**Peptidyl-prolyl cis-trans isomerase (CNAG_03486) in Cryptococcus neoformans**

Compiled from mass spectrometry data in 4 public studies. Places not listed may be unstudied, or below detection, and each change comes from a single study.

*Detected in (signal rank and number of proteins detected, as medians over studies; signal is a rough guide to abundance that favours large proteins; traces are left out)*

- cultured cells — no. 700 of 2700 (3 studies, 510 to 750)

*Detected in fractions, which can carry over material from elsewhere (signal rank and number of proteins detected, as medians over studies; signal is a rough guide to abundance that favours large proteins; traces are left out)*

- cultured cells, cytoplasm — no. 90 of 820 (1 study)

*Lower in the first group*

- hypervirulent isolate UgCl422 vs reference strain KN99α [Cryptococcus neoformans serotype A strains cultured in YPD broth]: 2x (n=4)